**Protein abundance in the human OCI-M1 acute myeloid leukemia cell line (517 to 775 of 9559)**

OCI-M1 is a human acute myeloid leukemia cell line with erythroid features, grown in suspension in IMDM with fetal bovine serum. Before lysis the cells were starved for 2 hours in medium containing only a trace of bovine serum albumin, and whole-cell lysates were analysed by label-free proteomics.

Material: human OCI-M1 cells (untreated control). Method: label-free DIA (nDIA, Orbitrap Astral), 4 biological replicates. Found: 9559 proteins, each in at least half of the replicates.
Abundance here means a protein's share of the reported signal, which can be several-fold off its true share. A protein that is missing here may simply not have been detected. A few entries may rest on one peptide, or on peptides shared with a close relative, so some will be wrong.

TIMM50 (Mitochondrial import inner membrane translocase subunit TIM50): 0.037%; MYL6 (Myosin light polypeptide 6): 0.037%; ATAD3A (ATPase family AAA domain-containing protein 3A): 0.037%; COX7A2 (Cytochrome c oxidase subunit 7A2, mitochondrial): 0.037%; CDC37 (Hsp90 co-chaperone Cdc37): 0.037%; ARPC1B (Actin-related protein 2/3 complex subunit 1B): 0.036%; CCT6B (T-complex protein 1 subunit zeta-2): 0.036%; HADHA (Trifunctional enzyme subunit alpha, mitochondrial): 0.036%; RAB5C (Ras-related protein Rab-5C): 0.036%; DHX15 (ATP-dependent RNA helicase DHX15): 0.036%; AIFM1 (Apoptosis-inducing factor 1, mitochondrial): 0.036%; TMSB4X (Thymosin beta-4): 0.036%.
TAGLN3 (Transgelin-3): 0.036%; DNM2 (Dynamin-2): 0.036%; ACOT7 (Cytosolic acyl coenzyme A thioester hydrolase): 0.036%; RAB6B (Ras-related protein Rab-6B): 0.036%; CRKL (Crk-like protein): 0.036%; TIMM44 (Mitochondrial import inner membrane translocase subunit TIM44): 0.036%; VPS35 (Vacuolar protein sorting-associated protein 35): 0.036%; RARS1 (Arginine--tRNA ligase, cytoplasmic): 0.035%; CTNNA2 (Catenin alpha-2): 0.035%; RAB10 (Ras-related protein Rab-10): 0.035%; PRMT8 (Protein arginine N-methyltransferase 8): 0.035%; EIF1B (Eukaryotic translation initiation factor 1b): 0.035%.
TMCO1 (Calcium load-activated calcium channel): 0.035%; RPL36 (Large ribosomal subunit protein eL36): 0.035%; NEDD8 (Ubiquitin-like protein NEDD8): 0.035%; GLO1 (Lactoylglutathione lyase): 0.035%; MRPS27 (Small ribosomal subunit protein mS27): 0.035%; HSD17B12 (Very-long-chain 3-oxoacyl-CoA reductase): 0.035%; HLA-A (HLA class I histocompatibility antigen, A alpha chain): 0.035%; RBBP7 (Histone-binding protein RBBP7): 0.035%; RPS21 (Small ribosomal subunit protein eS21): 0.035%; ATP5PB (ATP synthase peripheral stalk subunit b, mitochondrial): 0.035%; XPO1 (Exportin-1): 0.035%; STRAP (Serine-threonine kinase receptor-associated protein): 0.035%.
EWSR1 (RNA-binding protein EWS): 0.035%; CHORDC1 (Cysteine and histidine-rich domain-containing protein 1): 0.035%; EIF4G1 (Eukaryotic translation initiation factor 4 gamma 1): 0.035%; ACTR2 (Actin-related protein 2): 0.035%; RPL34 (Large ribosomal subunit protein eL34): 0.035%; CYRIB (CYFIP-related Rac1 interactor B): 0.035%; PTGES3 (Prostaglandin E synthase 3): 0.034%; HNRNPR (Heterogeneous nuclear ribonucleoprotein R): 0.034%; G6PD (Glucose-6-phosphate 1-dehydrogenase): 0.034%; PSMC1 (26S proteasome regulatory subunit 4): 0.034%; ABCF1 (ATP-binding cassette sub-family F member 1): 0.034%; EIF3B (Eukaryotic translation initiation factor 3 subunit B): 0.034%.
ETFB (Electron transfer flavoprotein subunit beta): 0.034%; TUBA1C (Tubulin alpha-1C chain): 0.034%; G3BP2 (Ras GTPase-activating protein-binding protein 2): 0.034%; TOMM20 (Mitochondrial import receptor subunit TOM20 homolog): 0.034%; PSMB2 (Proteasome subunit beta type-2): 0.034%; SF3B1 (Splicing factor 3B subunit 1): 0.034%; ANXA6 (Annexin A6): 0.034%; IQGAP1 (Ras GTPase-activating-like protein IQGAP1): 0.033%; UBE2D2 (Ubiquitin-conjugating enzyme E2 D2): 0.033%; SEPTIN7 (Septin-7): 0.033%; TXNL1 (Thioredoxin-like protein 1): 0.033%; PSMC2 (26S proteasome regulatory subunit 7): 0.033%.
PSMB1 (Proteasome subunit beta type-1): 0.033%; UBE2M (NEDD8-conjugating enzyme Ubc12): 0.033%; ACO2 (Aconitate hydratase, mitochondrial): 0.033%; SEC61A1 (Protein transport protein Sec61 subunit alpha isoform 1): 0.033%; MAGOHB (Protein mago nashi homolog 2): 0.033%; KPNA2 (Importin subunit alpha-1): 0.033%; PSME2 (Proteasome activator complex subunit 2): 0.033%; HSD17B10 (3-hydroxyacyl-CoA dehydrogenase type-2): 0.033%; U2SURP (U2 snRNP-associated SURP motif-containing protein): 0.032%; FKBP3 (Peptidyl-prolyl cis-trans isomerase FKBP3): 0.032%; RPL18A (Large ribosomal subunit protein eL20): 0.032%; CAPRIN1 (Caprin-1): 0.032%.
EIF3K (Eukaryotic translation initiation factor 3 subunit K): 0.032%; SNRPA1 (U2 small nuclear ribonucleoprotein A'): 0.032%; PSMC6 (26S proteasome regulatory subunit 10B): 0.032%; SSRP1 (FACT complex subunit SSRP1): 0.032%; PSMC4 (26S proteasome regulatory subunit 6B): 0.032%; HDAC1 (Histone deacetylase 1): 0.032%; SH3BGRL (Adapter SH3BGRL): 0.032%; ATP1A1 (Sodium/potassium-transporting ATPase subunit alpha-1): 0.032%; UBE2N (Ubiquitin-conjugating enzyme E2 N): 0.032%; GTF2I (General transcription factor II-I): 0.032%; SUMO2 (Small ubiquitin-related modifier 2): 0.032%; ACADM (Medium-chain specific acyl-CoA dehydrogenase, mitochondrial): 0.032%.
LSM3 (U6 snRNA-associated Sm-like protein LSm3): 0.032%; SARNP (SAP domain-containing ribonucleoprotein): 0.032%; MAPRE1 (Microtubule-associated protein RP/EB family member 1): 0.032%; EIF3D (Eukaryotic translation initiation factor 3 subunit D): 0.032%; CTSC (Dipeptidyl peptidase 1): 0.032%; ME2 (NAD-dependent malic enzyme, mitochondrial): 0.032%; PCNA (Proliferating cell nuclear antigen): 0.032%; EIF5 (Eukaryotic translation initiation factor 5): 0.031%; SSBP1 (Single-stranded DNA-binding protein, mitochondrial): 0.031%; NOP58 (Nucleolar protein 58): 0.031%; SLIRP (SRA stem-loop-interacting RNA-binding protein, mitochondrial): 0.031%; PSMD1 (26S proteasome non-ATPase regulatory subunit 1): 0.031%.
MCM7 (DNA replication licensing factor MCM7): 0.031%; MCM3 (DNA replication licensing factor MCM3): 0.031%; AARS1 (Alanine--tRNA ligase, cytoplasmic): 0.031%; ECH1 (Delta(3,5)-Delta(2,4)-dienoyl-CoA isomerase, mitochondrial): 0.031%; EIF3H (Eukaryotic translation initiation factor 3 subunit H): 0.031%; PLD3 (5'-3' exonuclease PLD3): 0.031%; EIF3L (Eukaryotic translation initiation factor 3 subunit L): 0.031%; ETFA (Electron transfer flavoprotein subunit alpha, mitochondrial): 0.031%; ABCE1 (ATP-binding cassette sub-family E member 1): 0.031%; GGT5 (Glutathione hydrolase 5 proenzyme): 0.031%; TOP2A (DNA topoisomerase 2-alpha): 0.031%; PPP2CA (Serine/threonine-protein phosphatase 2A catalytic subunit alpha isoform): 0.031%.
LASP1 (LIM and SH3 domain protein 1): 0.031%; PYGM (Glycogen phosphorylase, muscle form): 0.031%; RAB5A (Ras-related protein Rab-5A): 0.031%; PSME3 (Proteasome activator complex subunit 3): 0.031%; CPOX (Oxygen-dependent coproporphyrinogen-III oxidase, mitochondrial): 0.031%; PSMD3 (26S proteasome non-ATPase regulatory subunit 3): 0.03%; RPS15 (Small ribosomal subunit protein uS19): 0.03%; PSMD7 (26S proteasome non-ATPase regulatory subunit 7): 0.03%; CSNK2A1 (Casein kinase II subunit alpha): 0.03%; MCM6 (DNA replication licensing factor MCM6): 0.03%; PUF60 (Poly(U)-binding-splicing factor PUF60): 0.03%; MAT2B (Methionine adenosyltransferase 2 subunit beta): 0.03%.
PFKL (ATP-dependent 6-phosphofructokinase, liver type): 0.03%; VCL (Vinculin): 0.03%; WDR77 (Methylosome protein WDR77): 0.03%; SSR4 (Translocon-associated protein subunit delta): 0.03%; LDHAL6B (L-lactate dehydrogenase A-like 6B): 0.03%; PDIA4 (Protein disulfide-isomerase A4): 0.03%; NANS (N-acetylneuraminate-9-phosphate synthase): 0.03%; KARS1 (Lysine--tRNA ligase): 0.029%; NASP (Nuclear autoantigenic sperm protein): 0.029%; HNRNPUL2 (Heterogeneous nuclear ribonucleoprotein U-like protein 2): 0.029%; PSMA7 (Proteasome subunit alpha type-7): 0.029%; ANXA11 (Annexin A11): 0.029%.
NUDT5 (ADP-sugar pyrophosphatase): 0.029%; HMGA1 (High mobility group protein HMG-I/HMG-Y): 0.029%; BLMH (Bleomycin hydrolase): 0.029%; PSMB3 (Proteasome subunit beta type-3): 0.029%; DIAPH1 (Protein diaphanous homolog 1): 0.029%; SRPRB (Signal recognition particle receptor subunit beta): 0.029%; TGM2 (Protein-glutamine gamma-glutamyltransferase 2): 0.029%; ARPC5 (Actin-related protein 2/3 complex subunit 5): 0.029%; NUDT21 (Cleavage and polyadenylation specificity factor subunit 5): 0.029%; MCM4 (DNA replication licensing factor MCM4): 0.029%; CTPS1 (CTP synthase 1): 0.028%; DBI (Acyl-CoA-binding protein): 0.028%.
EIF3M (Eukaryotic translation initiation factor 3 subunit M): 0.028%; RO60 (RNA-binding protein RO60): 0.028%; BUB3 (Mitotic checkpoint protein BUB3): 0.028%; LMNB1 (Lamin-B1): 0.028%; EIF2S1 (Eukaryotic translation initiation factor 2 subunit 1): 0.028%; BLVRA (Biliverdin reductase A): 0.028%; ARCN1 (Coatomer subunit delta): 0.028%; TRA2B (Transformer-2 protein homolog beta): 0.028%; COPB2 (Coatomer subunit beta'): 0.028%; MAP4 (Microtubule-associated protein 4): 0.028%; HP1BP3 (Heterochromatin protein 1-binding protein 3): 0.028%; OTUB1 (Ubiquitin thioesterase OTUB1): 0.028%.
MRTO4 (mRNA turnover protein 4 homolog): 0.028%; NAMPT (Nicotinamide phosphoribosyltransferase): 0.028%; IDH1 (Isocitrate dehydrogenase [NADP] cytoplasmic): 0.028%; NOP56 (Nucleolar protein 56): 0.028%; ITGB6 (Integrin beta-6): 0.028%; SUPT16H (FACT complex subunit SPT16): 0.028%; ZNF207 (BUB3-interacting and GLEBS motif-containing protein ZNF207): 0.028%; SRSF10 (Serine/arginine-rich splicing factor 10): 0.028%; COMT (Catechol O-methyltransferase): 0.028%; DDB1 (DNA damage-binding protein 1): 0.028%; ARHGAP1 (Rho GTPase-activating protein 1): 0.027%; MYBBP1A (Myb-binding protein 1A): 0.027%.
RPS27 (Small ribosomal subunit protein eS27): 0.027%; ARPC5L (Actin-related protein 2/3 complex subunit 5-like protein): 0.027%; SSR1 (Translocon-associated protein subunit alpha): 0.027%; IDI1 (Isopentenyl-diphosphate Delta-isomerase 1): 0.027%; BSG (Basigin): 0.027%; OXSR1 (Serine/threonine-protein kinase OSR1): 0.027%; PRPF8 (Pre-mRNA-processing-splicing factor 8): 0.027%; HINT1 (Adenosine 5'-monophosphoramidase HINT1): 0.027%; ADSL (Adenylosuccinate lyase): 0.027%; LARS1 (Leucine--tRNA ligase, cytoplasmic): 0.027%; SEC61G (Protein transport protein Sec61 subunit gamma): 0.027%; AK5 (Adenylate kinase isoenzyme 5): 0.027%.
ARPC2 (Actin-related protein 2/3 complex subunit 2): 0.027%; CFAP58 (Cilia- and flagella-associated protein 58): 0.027%; SF3B2 (Splicing factor 3B subunit 2): 0.027%; PAFAH1B1 (Platelet-activating factor acetylhydrolase IB subunit beta): 0.027%; TPD52L2 (Tumor protein D54): 0.027%; DSTN (Destrin): 0.027%; ATP2A2 (Sarcoplasmic/endoplasmic reticulum calcium ATPase 2): 0.027%; TARS1 (Threonine--tRNA ligase 1, cytoplasmic): 0.027%; TARDBP (TAR DNA-binding protein 43): 0.027%; CTTN (Src substrate cortactin): 0.027%; PDCD5 (Programmed cell death protein 5): 0.027%; EIF3E (Eukaryotic translation initiation factor 3 subunit E): 0.027%.
PCMT1 (Protein-L-isoaspartate(D-aspartate) O-methyltransferase): 0.027%; NCBP1 (Nuclear cap-binding protein subunit 1): 0.027%; ATP6V1A (V-type proton ATPase catalytic subunit A): 0.027%; SNRPE (Small nuclear ribonucleoprotein E): 0.026%; AIMP2 (Aminoacyl tRNA synthase complex-interacting multifunctional protein 2): 0.026%; AKR1C1 (Aldo-keto reductase family 1 member C1): 0.026%; COPE (Coatomer subunit epsilon): 0.026%; TMEM33 (Transmembrane protein 33): 0.026%; PSMD2 (26S proteasome non-ATPase regulatory subunit 2): 0.026%; RTN4 (Reticulon-4): 0.026%; MGST1 (Microsomal glutathione S-transferase 1): 0.026%; TMX1 (Thioredoxin-related transmembrane protein 1): 0.026%.
NUTF2 (Nuclear transport factor 2): 0.026%; ANP32B (Acidic leucine-rich nuclear phosphoprotein 32 family member B): 0.026%; SRP14 (Signal recognition particle 14 kDa protein): 0.026%; SRSF9 (Serine/arginine-rich splicing factor 9): 0.026%; ADRM1 (Proteasomal ubiquitin receptor ADRM1): 0.026%; NAT10 (RNA cytidine acetyltransferase): 0.026%; CALU (Calumenin): 0.026%; GLS (Glutaminase kidney isoform, mitochondrial): 0.026%; SEC31A (Protein transport protein Sec31A): 0.026%; EIF5B (Eukaryotic translation initiation factor 5B): 0.026%; SRSF6 (Serine/arginine-rich splicing factor 6): 0.026%; ADSS2 (Adenylosuccinate synthetase isozyme 2): 0.026%.
PSMD8 (26S proteasome non-ATPase regulatory subunit 8): 0.026%; ACAT1 (Acetyl-CoA acetyltransferase, mitochondrial): 0.026%; ERP44 (Endoplasmic reticulum resident protein 44): 0.026%; NOP2 (28S rRNA (cytosine(4447)-C(5))-methyltransferase): 0.025%; STT3A (Dolichyl-diphosphooligosaccharide--protein glycosyltransferase subunit STT3A): 0.025%; MCM5 (DNA replication licensing factor MCM5): 0.025%; IDE (Insulin-degrading enzyme): 0.025%; RCC1 (Regulator of chromosome condensation): 0.025%; APMAP (Adipocyte plasma membrane-associated protein): 0.025%; TMEM109 (Voltage-gated monoatomic cation channel TMEM109): 0.025%; PSMD13 (26S proteasome non-ATPase regulatory subunit 13): 0.025%; IGF2BP1 (Insulin-like growth factor 2 mRNA-binding protein 1): 0.025%.
MKI67 (Proliferation marker protein Ki-67): 0.025%; EIF2S3 (Eukaryotic translation initiation factor 2 subunit 3): 0.025%; NPM3 (Nucleoplasmin-3): 0.025%; PSMB4 (Proteasome subunit beta type-4): 0.025%; FARSB (Phenylalanine--tRNA ligase beta subunit): 0.025%; AHNAK (Neuroblast differentiation-associated protein AHNAK): 0.025%; SEPTIN2 (Septin-2): 0.025%; NUMA1 (Nuclear mitotic apparatus protein 1): 0.025%; BOLA2 (BolA-like protein 2): 0.025%; BTF3 (Transcription factor BTF3): 0.025%; HEATR1 (HEAT repeat-containing protein 1): 0.025%; RPS10P5 (Putative ribosomal protein eS10-like): 0.025%.
ACTR3 (Actin-related protein 3): 0.024%; AP1B1 (AP-1 complex subunit beta-1): 0.024%; PDCD6IP (Programmed cell death 6-interacting protein): 0.024%; GATD3 (Glutamine amidotransferase-like class 1 domain-containing protein 3, mitochondrial): 0.024%; PPA2 (Inorganic pyrophosphatase 2, mitochondrial): 0.024%; PGAM5 (Serine/threonine-protein phosphatase PGAM5, mitochondrial): 0.024%; RFC4 (Replication factor C subunit 4): 0.024%; RPL32 (Large ribosomal subunit protein eL32): 0.024%; CAPZA2 (F-actin-capping protein subunit alpha-2): 0.024%; RHOG (Rho-related GTP-binding protein RhoG): 0.024%; STOML2 (Stomatin-like protein 2, mitochondrial): 0.024%; CAPNS2 (Calpain small subunit 2): 0.024%.
PTPN1 (Tyrosine-protein phosphatase non-receptor type 1): 0.024%; PFDN6 (Prefoldin subunit 6): 0.024%; SRRM2 (Serine/arginine repetitive matrix protein 2): 0.024%; ACTBL2 (Beta-actin-like protein 2): 0.024%; ARL8A (ADP-ribosylation factor-like protein 8A): 0.024%; API5 (Apoptosis inhibitor 5): 0.024%; DBN1 (Drebrin): 0.024%.